Membrane lipids of the olfactory bulb compared with the cerebral cortex in aged mice

Male and female C57BL/6N mice aged 92 weeks were perfused with saline, and ten brain regions including the olfactory bulb and cerebral cortex were dissected from each animal. Lipids were extracted with methanol and methyl tert-butyl ether and measured by reversed-phase liquid chromatography–mass spectrometry in negative ion mode. The olfactory bulb is the first relay of the smell pathway and keeps receiving new neurons throughout adult life in rodents.

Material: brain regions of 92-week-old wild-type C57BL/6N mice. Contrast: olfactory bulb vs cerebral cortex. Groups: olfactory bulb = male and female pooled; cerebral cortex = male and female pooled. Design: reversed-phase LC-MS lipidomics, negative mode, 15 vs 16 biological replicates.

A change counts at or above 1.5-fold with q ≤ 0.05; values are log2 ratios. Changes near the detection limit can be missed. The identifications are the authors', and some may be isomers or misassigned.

Of 300 compounds compared, 31 were higher and 19 lower in “olfactory bulb” than in “cerebral cortex”.

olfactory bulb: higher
  PS O-16:1_22:6 or PS P-16:0_22:6 [+5.3, 15/15 agree]
  Cer 34:0;O2 [+3.6, 15/15 agree]
  PE O-37:7 or PE P-37:6 [+2.9, 15/15 agree]
  LPI 22:6 [+2.8, 15/15 agree]
  PI 14:0_16:0 [+2.6, 15/15 agree]
  PI 16:0_16:0 [+2.2, 15/15 agree]
  PE O-38:8 or PE P-38:7 [+2.2, 15/15 agree]
  PS 16:0_20:4 [+2.0, 15/15 agree]
  PI 18:0_22:6 [+1.8, 15/15 agree]
  PI 17:0_22:6 [+1.4, 14/15 agree]
  PE O-36:6 or PE P-36:5 [+1.4, 15/15 agree]
  PG 22:4_22:6 [+1.3, 15/15 agree]
  PE O-36:4 or PE P-36:3 [+1.3, 14/15 agree]
  PS 15:1_18:1 [+1.3, 15/15 agree]
  PC O-36:5 [+1.1, 15/15 agree]
  PE 20:4_22:4 [+1.1, 15/15 agree]
  PI 16:0_22:6 [+1.0, 15/15 agree]
  EPA [+1.0, 15/15 agree]
  PI 16:0_20:5 [+1.0, 15/15 agree]
  PG 16:1_18:1 [+0.9, 14/15 agree]
  FA 16:2 [+0.9, 15/15 agree]
  PI 19:0_20:4 [+0.8, 15/15 agree]
  Cer 34:1;O2 [+0.7, 15/15 agree]
  PI 20:1_20:4 [+0.7, 15/15 agree]
  PE O-38:7 or PE P-38:6 [+0.6, 15/15 agree]
  PS 16:0_18:1 [+0.6, 15/15 agree]
  FA 22:5 [+0.6, 13/15 agree]
  PE O-33:2 or PE P-33:1 [+0.6, 13/15 agree]
  SM 42:3;O2 [+0.6, 13/15 agree]
  PC 40:4 [+0.6, 15/15 agree]
  Palmitoleic acid [+0.6, 15/15 agree]

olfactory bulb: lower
  PI 16:0_16:1 [-3.6, 12/15 agree]
  Cer 34:2;O2 [-2.1, 15/15 agree]
  SM 36:2;O2 [-1.7, 15/15 agree]
  PI O-18:2_20:4 or PI P-18:1_20:4 [-1.4, 12/15 agree]
  PC O-36:3 [-1.3, 15/15 agree]
  PE O-18:0_16:0 [-1.2, 15/15 agree]
  PS 16:0_22:5 [-1.1, 15/15 agree]
  PE O-42:4 or PE P-42:3 [-1.0, 12/15 agree]
  Cer 38:1;O2 [-1.0, 15/15 agree]
  PS 22:6_22:6 [-0.8, 15/15 agree]
  PE 14:0_22:6 [-0.8, 15/15 agree]
  PE O-34:1 or PE P-34:0 [-0.8, 15/15 agree]
  GlcCer 38:1;O2 [-0.7, 15/15 agree]
  PE O-17:0_22:6 [-0.7, 14/15 agree]
  FA 22:2 [-0.7, 15/15 agree]
  Cer 36:1;O2 [-0.7, 15/15 agree]
  PE 17:0_22:6 [-0.6, 15/15 agree]
  PE O-18:0_20:1 [-0.6, 12/15 agree]
  PE O-18:0_22:4 [-0.6, 15/15 agree]

Many polyunsaturated phosphoinositides, such as PI 18:0_22:6, PI 16:0_22:6, PI 16:0_20:5 and LPI 22:6, are higher in the olfactory bulb, along with several highly unsaturated ether-linked PE species. Several sphingolipids, including SM 36:2, Cer 34:2, Cer 36:1 and GlcCer 38:1, are lower than in cortex. A few very large folds probably reflect species near the detection limit in one region and should be read cautiously.